Title: Bacteroides thetaiotaomicron BT_1448 Biotin carboxyl carrier protein

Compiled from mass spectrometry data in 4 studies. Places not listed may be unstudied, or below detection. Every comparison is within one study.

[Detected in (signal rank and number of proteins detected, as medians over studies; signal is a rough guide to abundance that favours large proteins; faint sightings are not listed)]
• cultured cells (Bacteroides thetaiotaomicron with Agathobacter rectalis) — #800 of 2000 (1 study)
• cultured cells — #950 of 2000 (3 studies, 630 to 1400)

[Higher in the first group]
• Bacteroides thetaiotaomicron VPI-5482 cultures in minimal medium | egg-white protein vs yeast protein as sole carbon source | 5.1-fold (n=4)
• whole cells of Bacteroides thetaiotaomicron VPI-5482 | BT1221 (G6PDH) deletion vs wild type | 2.3-fold (n=6)
• whole cells of Bacteroides thetaiotaomicron VPI-5482 | rokA (glucokinase) deletion vs wild type | 4.9-fold (n=5)
• whole cells of Bacteroides thetaiotaomicron VPI-5482 | rokA deletion in ppGpp0 background vs ppGpp0 alone | 3-fold (n=6)

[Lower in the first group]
• whole cells of Bacteroides thetaiotaomicron VPI-5482 | ppGpp0 in rokA deletion vs rokA deletion alone | 1.6-fold (n=5)